## Streptomyces coelicolor SCO5005 – Hypothetical proten SCK15.07

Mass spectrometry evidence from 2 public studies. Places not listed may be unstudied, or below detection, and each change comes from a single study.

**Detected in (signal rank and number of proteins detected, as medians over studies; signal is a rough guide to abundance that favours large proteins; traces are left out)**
  cultured cells	no. 930 of 1900 (2 studies, 600 to 1300)

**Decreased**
  strain 2H1I vs wild type [Streptomyces coelicolor colonies grown on SFM agar]: 1.8× (n=3)
  strain 9H1A vs wild type [Streptomyces coelicolor colonies grown on SFM agar]: 2.1× (n=3)